## Proteome change in wild-type Bacillus subtilis from late exponential to transition phase (1 to 258 of 516)

Wild-type Bacillus subtilis 168 was grown in LB at 37 °C and sampled in late exponential phase and again 100 minutes later, as cells entered the transition to stationary phase. As nutrients run out, B. subtilis switches to alternative carbon and nitrogen sources and scales back its translation machinery.

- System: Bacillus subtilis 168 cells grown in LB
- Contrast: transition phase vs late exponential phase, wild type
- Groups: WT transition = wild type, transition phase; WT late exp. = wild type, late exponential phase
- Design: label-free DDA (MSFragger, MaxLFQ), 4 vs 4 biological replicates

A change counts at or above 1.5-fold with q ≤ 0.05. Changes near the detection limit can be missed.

Of 1163 proteins compared, 322 were higher and 194 lower in “WT transition” than in “WT late exp.”.

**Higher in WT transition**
- ldh, L-lactate dehydrogenase — 21-fold, q=3e-08
- putC, 1-pyrroline-5-carboxylate dehydrogenase 2 — 19-fold, q=2e-09
- argG, Argininosuccinate synthase — 19-fold, q=3e-07
- pckA, Phosphoenolpyruvate carboxykinase (ATP) — 17-fold, q=3e-05
- rocF, Arginase — 17-fold, q=3e-11
- rocD, Ornithine aminotransferase — 16-fold, q=4e-10
- rocG, Catabolic NAD-specific glutamate dehydrogenase RocG — 15-fold, q=4e-10
- yvyD, Ribosome hibernation promotion factor — 15-fold, q=2e-07
- ytkA, Uncharacterized protein YtkA — 13-fold, q=5e-08
- gsiB, Glucose starvation-inducible protein B — 11-fold, q=7e-07
- argD, Acetylornithine aminotransferase — 11-fold, q=1e-07
- dhaS, Putative aldehyde dehydrogenase DhaS — 10-fold, q=4e-10
- yxiE, Universal stress protein YxiE — 9.8-fold, q=5e-09
- fadE, Probable acyl-CoA dehydrogenase — 9.7-fold, q=9e-08
- rocA, 1-pyrroline-5-carboxylate dehydrogenase — 9.4-fold, q=3e-09
- kbl, 8-amino-7-oxononanoate synthase 1 — 8.9-fold, q=2e-07
- licH, Probable 6-phospho-beta-glucosidase — 8.7-fold, q=9e-06
- gapB, Glyceraldehyde-3-phosphate dehydrogenase 2 — 8.5-fold, q=0.001
- yerA, Putative adenine deaminase YerA — 8.1-fold, q=5e-09
- fadA, 3-ketoacyl-CoA thiolase — 8.1-fold, q=5e-08
- glvA, Maltose-6'-phosphate glucosidase — 7.8-fold, q=7e-08
- acsA, Acetyl-coenzyme A synthetase — 7.2-fold, q=9e-08
- argF, Ornithine carbamoyltransferase — 7.1-fold, q=6e-06
- mntA, Manganese-binding lipoprotein MntA — 6.6-fold, q=4e-08
- yqiS, Probable phosphate butyryltransferase — 6.4-fold, q=1e-08
- dhbF, Dimodular nonribosomal peptide synthase — 6.3-fold, q=2e-07
- dhbE, 2,3-dihydroxybenzoate-AMP ligase — 6.2-fold, q=3e-08
- floT, Flotillin-like protein FloT — 6-fold, q=0.0002
- yqiT, Leucine dehydrogenase — 6-fold, q=5e-09
- yfkM, General stress protein 18 — 6-fold, q=3e-06
- argC, N-acetyl-gamma-glutamyl-phosphate reductase — 5.8-fold, q=3e-05
- dhbB, Isochorismatase — 5.7-fold, q=6e-08
- gcvPB, Probable glycine dehydrogenase (decarboxylating) subunit 2 — 5.7-fold, q=5e-09
- tdh, L-threonine 3-dehydrogenase — 5.7-fold, q=4e-08
- yjcQ, Uncharacterized protein YjcQ — 5.6-fold, q=3e-06
- yqaR, Uncharacterized protein YqaR — 5.5-fold, q=5e-08
- albC, Putative ABC transporter ATP-binding protein AlbC — 5.4-fold, q=7e-07
- yhxA, Uncharacterized aminotransferase YhxA — 5.3-fold, q=3e-07
- qcrA, Menaquinol:cytochrome c reductase iron-sulfur subunit — 5.2-fold, q=5e-07
- yflT, General stress protein 17M — 5.2-fold, q=1e-06
- citA, Citrate synthase 1 — 5-fold, q=1e-05
- licB, Lichenan-specific phosphotransferase enzyme IIB component — 5-fold, q=0.0003
- gcvPA, Probable glycine dehydrogenase (decarboxylating) subunit 1 — 4.9-fold, q=2e-08
- buk, Probable butyrate kinase — 4.9-fold, q=2e-05
- bfmBC, Dihydrolipoyl dehydrogenase — 4.8-fold, q=1e-07
- dhbA, 2,3-dihydro-2,3-dihydroxybenzoate dehydrogenase — 4.7-fold, q=2e-08
- metE, 5-methyltetrahydropteroyltriglutamate--homocysteine methyltransferase — 4.7-fold, q=3e-05
- chdC, Coproheme decarboxylase — 4.7-fold, q=1e-09
- ylbA, Uncharacterized protein YlbA — 4.6-fold, q=2e-08
- bfmBAA, 2-oxoisovalerate dehydrogenase subunit alpha — 4.5-fold, q=4e-08
- yjgD, Uncharacterized protein YjgD — 4.5-fold, q=0.001
- dhbC, Isochorismate synthase DhbC — 4.5-fold, q=6e-08
- yhxD, Uncharacterized oxidoreductase YhxD — 4.4-fold, q=7e-06
- yhaA, Putative amidohydrolase YhaA — 4.4-fold, q=4e-07
- dps, General stress protein 20U — 4.4-fold, q=1e-06
- fadH, Probable 2,4-dienoyl-CoA reductase [(2E)-enoyl-CoA-producing] — 4.3-fold, q=2e-05
- yjcG, Putative phosphoesterase YjcG — 4.2-fold, q=9e-09
- gcvT, Aminomethyltransferase — 4.2-fold, q=8e-09
- oppA, Oligopeptide-binding protein OppA — 4.2-fold, q=2e-07
- feuA, Iron-uptake system-binding protein — 4.1-fold, q=1e-07
- bfmBB, Lipoamide acyltransferase component of branched-chain alpha-keto acid dehydrogenase complex — 4-fold, q=4e-08
- resD, Transcriptional regulatory protein ResD — 4-fold, q=6e-09
- ohrB, Organic hydroperoxide resistance protein OhrB — 3.9-fold, q=3e-06
- nrgB, Nitrogen regulatory PII-like protein — 3.9-fold, q=8e-06
- acuB, Acetoin utilization protein AcuB — 3.8-fold, q=6e-07
- iolH, Protein IolH — 3.7-fold, q=8e-07
- citZ, Citrate synthase 2 — 3.6-fold, q=4e-06
- yfmJ, Putative NADP-dependent oxidoreductase YfmJ — 3.5-fold, q=5e-09
- dat, D-alanine aminotransferase — 3.5-fold, q=2e-08
- ydaG, General stress protein 26 — 3.5-fold, q=5e-06
- amhX, Amidohydrolase AmhX — 3.5-fold, q=2e-05
- yrbE, Uncharacterized oxidoreductase YrbE — 3.4-fold, q=6e-05
- bfmBAB, 2-oxoisovalerate dehydrogenase subunit beta — 3.4-fold, q=7e-08
- yjcP, Uncharacterized protein YjcP — 3.4-fold, q=3e-06
- iolG, Inositol 2-dehydrogenase/D-chiro-inositol 3-dehydrogenase — 3.4-fold, q=9e-06
- yhdN, Aldo-keto reductase YhdN — 3.4-fold, q=9e-05
- iolI, Inosose isomerase — 3.4-fold, q=9e-05
- ytxH, Uncharacterized protein YtxH — 3.4-fold, q=9e-08
- hag, Flagellin — 3.3-fold, q=9e-08
- ykuU, Putative peroxiredoxin YkuU — 3.3-fold, q=3e-07
- ydaP, Putative thiamine pyrophosphate-containing protein YdaP — 3.3-fold, q=1e-05
- tasA, Major biofilm matrix component — 3.3-fold, q=7e-08
- phoP, Alkaline phosphatase synthesis transcriptional regulatory protein PhoP — 3.3-fold, q=4e-07
- rbsD, D-ribose pyranase — 3.2-fold, q=9e-08
- spoVG, Putative septation protein SpoVG — 3.2-fold, q=7e-07
- iolB, 5-deoxy-glucuronate isomerase — 3.1-fold, q=0.0006
- cysI, Sulfite reductase [NADPH] hemoprotein beta-component — 3.1-fold, q=1e-07
- rbsB, Ribose import binding protein RbsB — 3.1-fold, q=1e-06
- nadK2, NAD kinase 2 — 3.1-fold, q=2e-08
- etfA, Electron transfer flavoprotein subunit alpha — 3-fold, q=2e-07
- iolD, 3D-(3,5/4)-trihydroxycyclohexane-1,2-dione hydrolase — 3-fold, q=0.0002
- spo0F, Sporulation initiation phosphotransferase F — 3-fold, q=1e-06
- yfhM, AB hydrolase superfamily protein YfhM — 3-fold, q=3e-05
- yoeB, Uncharacterized protein YoeB — 3-fold, q=0.0002
- oxdC, Oxalate decarboxylase OxdC — 3-fold, q=1e-06
- mcpC, Methyl-accepting chemotaxis protein McpC — 3-fold, q=7e-06
- yjcH, Uncharacterized protein YjcH — 2.9-fold, q=1e-06
- darB, Cyclic di-AMP receptor B — 2.9-fold, q=5e-05
- yhdF, Uncharacterized oxidoreductase YhdF — 2.9-fold, q=0.002
- ypiB, UPF0302 protein YpiB — 2.9-fold, q=3e-05
- ydhK, Uncharacterized protein YdhK — 2.9-fold, q=1e-06
- yneT, Uncharacterized protein YneT — 2.9-fold, q=9e-09
- lutP, L-lactate permease — 2.8-fold, q=0.0001
- bdhA, (R,R)-butanediol dehydrogenase — 2.8-fold, q=2e-08
- iolW, scyllo-inositol 2-dehydrogenase (NADP(+)) IolW — 2.8-fold, q=2e-07
- fadB, Probable enoyl-CoA hydratase — 2.8-fold, q=9e-08
- ytzB, Uncharacterized protein YtzB — 2.8-fold, q=9e-07
- hutU, Urocanate hydratase — 2.8-fold, q=0.0005
- yccK, Uncharacterized oxidoreductase YccK — 2.8-fold, q=4e-05
- besA, Ferri-bacillibactin esterase BesA — 2.8-fold, q=1e-07
- yerC, Uncharacterized protein YerC — 2.8-fold, q=5e-06

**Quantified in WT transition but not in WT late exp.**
- acoA, Acetoin:2,6-dichlorophenolindophenol oxidoreductase subunit alpha — 4/4 replicates
- acoC, Dihydrolipoyllysine-residue acetyltransferase component of acetoin cleaving system — 4/4 replicates
- acoB, Acetoin:2,6-dichlorophenolindophenol oxidoreductase subunit beta — 4/4 replicates
- putB, Proline dehydrogenase 2 — 4/4 replicates
- acoL, Dihydrolipoyl dehydrogenase — 4/4 replicates
- albA, Antilisterial bacteriocin subtilosin biosynthesis protein AlbA — 4/4 replicates
- ydbD, Manganese catalase — 4/4 replicates
- rocB, Protein RocB — 4/4 replicates
- yebD, Uncharacterized protein YebD — 4/4 replicates
- albE, Antilisterial bacteriocin subtilosin biosynthesis protein AlbE — 4/4 replicates
- ctaC, Cytochrome c oxidase subunit 2 — 4/4 replicates
- argH, Argininosuccinate lyase — 4/4 replicates
- acuA, Acetoin utilization protein AcuA — 4/4 replicates
- argJ, Arginine biosynthesis bifunctional protein ArgJ — 4/4 replicates
- melA, Alpha-galactosidase — 4/4 replicates
- narH, Nitrate reductase beta chain — 4/4 replicates
- yphF, Uncharacterized protein YphF — 4/4 replicates
- yitS, DegV domain-containing protein YitS — 4/4 replicates
- qcrB, Menaquinol:cytochrome c reductase cytochrome b subunit — 4/4 replicates
- argB, Acetylglutamate kinase — 4/4 replicates
- yukJ, Uncharacterized protein YukJ — 4/4 replicates
- ctaD, Cytochrome c oxidase subunit 1 — 4/4 replicates
- resC, Cytochrome c biogenesis protein ResC — 4/4 replicates
- yerB, Putative lipoprotein YerB — 4/4 replicates
- yydF, Putative exported peptide YydF — 4/4 replicates
- acuC, Acetoin utilization protein AcuC — 4/4 replicates
- yxbC, Uncharacterized protein YxbC — 4/4 replicates
- yjgC, Probable oxidoreductase YjgC — 4/4 replicates
- appF, Oligopeptide transport ATP-binding protein AppF — 4/4 replicates
- ybdO, Uncharacterized protein YbdO — 4/4 replicates
- etfB, Electron transfer flavoprotein subunit beta — 4/4 replicates

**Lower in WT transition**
- dltA, D-alanine--D-alanyl carrier protein ligase — 8-fold, q=1e-09
- murAA, UDP-N-acetylglucosamine 1-carboxyvinyltransferase 1 — 4.9-fold, q=2e-09
- lipA, Lipoyl synthase — 3.8-fold, q=6e-08
- pyrB, Aspartate carbamoyltransferase catalytic subunit — 3.6-fold, q=1e-07
- rpmJ, Large ribosomal subunit protein bL36 — 3.1-fold, q=5e-07
- queF, NADPH-dependent 7-cyano-7-deazaguanine reductase — 3-fold, q=0.0001
- yueH, Uncharacterized protein YueH — 2.8-fold, q=0.01
- rpmI, Large ribosomal subunit protein bL35 — 2.7-fold, q=1e-07
- rplW, Large ribosomal subunit protein uL23 — 2.7-fold, q=2e-07
- rpsU, Small ribosomal subunit protein bS21 — 2.7-fold, q=6e-06
- yccF, Uncharacterized protein YccF — 2.6-fold, q=4e-07
- rpmGA, Large ribosomal subunit protein bL33A — 2.5-fold, q=1e-06
- rplP, Large ribosomal subunit protein uL16 — 2.5-fold, q=5e-07
- yugI, General stress protein 13 — 2.5-fold, q=1e-07
- rpsM, Small ribosomal subunit protein uS13 — 2.4-fold, q=2e-07
- rpsD, Small ribosomal subunit protein uS4 — 2.4-fold, q=7e-07
- ywzC, UPF0741 protein YwzC — 2.4-fold, q=2e-07
- rplD, Large ribosomal subunit protein uL4 — 2.4-fold, q=2e-07
- pyrAA, Carbamoyl phosphate synthase pyrimidine-specific small chain — 2.3-fold, q=7e-07
- rpsC, Small ribosomal subunit protein uS3 — 2.3-fold, q=3e-07
- rpsQ, Small ribosomal subunit protein uS17 — 2.3-fold, q=1e-06
- rplN, Large ribosomal subunit protein uL14 — 2.3-fold, q=5e-07
- treP, PTS system trehalose-specific EIIBC component — 2.3-fold, q=1e-05
- rplB, Large ribosomal subunit protein uL2 — 2.3-fold, q=6e-06
- rlmCD, 23S rRNA (uracil-C(5))-methyltransferase RlmCD — 2.3-fold, q=0.0002
- pdhA, Pyruvate dehydrogenase E1 component subunit alpha — 2.3-fold, q=9e-08
- rplE, Large ribosomal subunit protein uL5 — 2.3-fold, q=5e-07
- manP, PTS system mannose-specific EIIBCA component — 2.3-fold, q=4e-07
- ynzC, UPF0291 protein YnzC — 2.3-fold, q=1e-06
- ansA, L-asparaginase 1 — 2.3-fold, q=7e-08
- rpmD, Large ribosomal subunit protein uL30 — 2.2-fold, q=2e-07
- rplM, Large ribosomal subunit protein uL13 — 2.2-fold, q=1e-06
- rplF, Large ribosomal subunit protein uL6 — 2.2-fold, q=5e-07
- speB, Agmatinase — 2.2-fold, q=0.0002
- rplU, Large ribosomal subunit protein bL21 — 2.2-fold, q=2e-06
- rpsS, Small ribosomal subunit protein uS19 — 2.2-fold, q=5e-07
- rplT, Large ribosomal subunit protein bL20 — 2.2-fold, q=2e-06
- yurQ, Uncharacterized protein YurQ — 2.2-fold, q=6e-06
- pyrD, Dihydroorotate dehydrogenase B (NAD(+)), catalytic subunit — 2.2-fold, q=3e-06
- yqgA, Cell wall-binding protein YqgA — 2.2-fold, q=5e-05
- yjcM, Uncharacterized protein YjcM — 2.2-fold, q=6e-06
- rpsK, Small ribosomal subunit protein uS11 — 2.2-fold, q=2e-06
- rpsL, Small ribosomal subunit protein uS12 — 2.2-fold, q=4e-06
- rplC, Large ribosomal subunit protein uL3 — 2.2-fold, q=6e-06
- rplS, Large ribosomal subunit protein bL19 — 2.2-fold, q=2e-06
- infC, Translation initiation factor IF-3 — 2.2-fold, q=4e-06
- rpsI, Small ribosomal subunit protein uS9 — 2.2-fold, q=1e-06
- gerE, Spore germination protein GerE — 2.2-fold, q=0.004
- dltD, Protein DltD — 2.1-fold, q=7e-06
- trhP1, tRNA hydroxylation protein P1 — 2.1-fold, q=3e-07
- ydiO, Type II methyltransferase M1.BsuMI — 2.1-fold, q=5e-05
- pyrK, Dihydroorotate dehydrogenase B (NAD(+)), electron transfer subunit — 2.1-fold, q=2e-07
- adk, Adenylate kinase — 2.1-fold, q=5e-07
- rpmB, Large ribosomal subunit protein bL28 — 2.1-fold, q=3e-07
- rpmA, Large ribosomal subunit protein bL27 — 2.1-fold, q=5e-06
- rplA, Large ribosomal subunit protein uL1 — 2.1-fold, q=4e-06
- rplR, Large ribosomal subunit protein uL18 — 2.1-fold, q=6e-07
- ptsG, PTS system glucose-specific EIICBA component — 2.1-fold, q=2e-05
- treA, Trehalose-6-phosphate hydrolase — 2.1-fold, q=5e-07
- rlmN, Probable dual-specificity RNA methyltransferase RlmN — 2.1-fold, q=1e-06
- rplV, Large ribosomal subunit protein uL22 — 2.1-fold, q=1e-07
- ywiB, Uncharacterized beta-barrel protein YwiB — 2.1-fold, q=0.0002
- rpsH, Small ribosomal subunit protein uS8 — 2.1-fold, q=6e-07
- rplX, Large ribosomal subunit protein uL24 — 2.1-fold, q=5e-07
- rplO, Large ribosomal subunit protein uL15 — 2-fold, q=1e-06
- yaaR, Uncharacterized protein YaaR — 2-fold, q=1e-05
- rplQ, Large ribosomal subunit protein bL17 — 2-fold, q=1e-07
- manA, Mannose-6-phosphate isomerase ManA — 2-fold, q=7e-07
- pyrAB, Carbamoyl phosphate synthase pyrimidine-specific large chain — 2-fold, q=5e-07
- rpsT, Small ribosomal subunit protein bS20 — 2-fold, q=2e-06
- cshA, DEAD-box ATP-dependent RNA helicase CshA — 2-fold, q=9e-06
- tagT, Polyisoprenyl-teichoic acid--peptidoglycan teichoic acid transferase TagT — 2-fold, q=9e-05
- rpsR, Small ribosomal subunit protein bS18 — 2-fold, q=4e-07
- trhP2, tRNA hydroxylation protein P2 — 2-fold, q=2e-05
- rpmE, Large ribosomal subunit protein bL31 — 2-fold, q=5e-06
- nrdF, Ribonucleoside-diphosphate reductase subunit beta — 2-fold, q=2e-06
- ansB, Aspartate ammonia-lyase — 2-fold, q=5e-07
- rpsE, Small ribosomal subunit protein uS5 — 2-fold, q=7e-07
- rpsB, Small ribosomal subunit protein uS2 — 2-fold, q=1e-06
- ykhA, Uncharacterized acyl-CoA thioester hydrolase YkhA — 2-fold, q=1e-05
- tcdA, tRNA threonylcarbamoyladenosine dehydratase — 1.9-fold, q=6e-05
- apt, Adenine phosphoribosyltransferase — 1.9-fold, q=2e-05
- speA, Arginine decarboxylase — 1.9-fold, q=0.0001
- rsmA, Ribosomal RNA small subunit methyltransferase A — 1.9-fold, q=0.0002
- rpsG, Small ribosomal subunit protein uS7 — 1.9-fold, q=1e-06
- ptsI, Phosphoenolpyruvate-protein phosphotransferase — 1.9-fold, q=4e-06
- mreC, Cell shape-determining protein MreC — 1.9-fold, q=2e-05
- gntZ, 6-phosphogluconate dehydrogenase, NAD(+)-dependent, decarboxylating — 1.9-fold, q=3e-06
- rplK, Large ribosomal subunit protein uL11 — 1.9-fold, q=5e-06
- pyrE, Orotate phosphoribosyltransferase — 1.9-fold, q=7e-07
- pdhC, Dihydrolipoyllysine-residue acetyltransferase component of pyruvate dehydrogenase complex — 1.9-fold, q=5e-07
- pyrP, Uracil permease — 1.9-fold, q=0.0005
- speE, Polyamine aminopropyltransferase — 1.9-fold, q=1e-06
- yqeI, Probable RNA-binding protein YqeI — 1.9-fold, q=1e-06
- yokF, SPbeta prophage-derived endonuclease YokF — 1.9-fold, q=2e-05
- rpsJ, Small ribosomal subunit protein uS10 — 1.9-fold, q=2e-06
- pyrC, Dihydroorotase — 1.8-fold, q=2e-06
- yqeG, Probable phosphatase YqeG — 1.8-fold, q=6e-06
- dbpA, ATP-dependent RNA helicase DbpA — 1.8-fold, q=8e-05
- pyrF, Orotidine 5'-phosphate decarboxylase — 1.8-fold, q=1e-06
- rpsP, Small ribosomal subunit protein bS16 — 1.8-fold, q=5e-07
- rluB, Ribosomal large subunit pseudouridine synthase B — 1.8-fold, q=0.0006
- yckB, Probable ABC transporter extracellular-binding protein YckB — 1.8-fold, q=0.0001
- fabHA, Beta-ketoacyl-[acyl-carrier-protein] synthase III 1 — 1.8-fold, q=2e-06
- pyrG, CTP synthase — 1.8-fold, q=8e-07
- pdhB, Pyruvate dehydrogenase E1 component subunit beta — 1.8-fold, q=1e-05
- mtnK, Methylthioribose kinase — 1.8-fold, q=3e-05
- map, Methionine aminopeptidase 1 — 1.8-fold, q=6e-06
- trmFO, Methylenetetrahydrofolate--tRNA-(uracil-5-)-methyltransferase TrmFO — 1.8-fold, q=3e-06
- queC, 7-cyano-7-deazaguanine synthase — 1.8-fold, q=0.0002
- udk, Uridine kinase — 1.8-fold, q=4e-06

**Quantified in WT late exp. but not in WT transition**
- mgsR, Regulatory protein MgsR — 4/4 replicates
- mleN, Malate-2H(+)/Na(+)-lactate antiporter — 4/4 replicates
- ybaJ, Uncharacterized methyltransferase YbaJ — 4/4 replicates
- sul, Dihydropteroate synthase — 4/4 replicates
- opuAB, Glycine betaine transport system permease protein OpuAB — 4/4 replicates

Enzymes for using alternative nutrients rise strongly, including arginine and proline catabolism (Roc enzymes, PutB, PutC), gluconeogenesis (PckA, GapB), acetoin utilisation (the Aco proteins are not detected in late exponential cells) and fatty acid breakdown (FadA, FadE). Many ribosomal proteins of both subunits fall, while the ribosome hibernation promotion factor YvyD rises.